## CLPP (ATP-dependent Clp protease proteolytic subunit) in Equus caballus

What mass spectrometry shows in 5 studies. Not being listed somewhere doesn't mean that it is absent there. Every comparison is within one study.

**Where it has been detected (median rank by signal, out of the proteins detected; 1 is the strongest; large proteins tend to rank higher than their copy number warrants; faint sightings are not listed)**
left ventricle — #840 of 3600 (2 studies, 790 to 880)
right ventricle — #980 of 4600 (1 study)
right atrium — #920 of 3900 (2 studies, 820 to 1000)
left atrium — #900 of 3100 (3 studies, 820 to 1100)
myofibroblasts — #1400 of 3200 (1 study)
superficial digital flexor tendon — #1700 of 4600 (1 study)
deep digital flexor tendon — #1800 of 3900 (1 study)
common digital extensor tendon — #1800 of 3800 (1 study)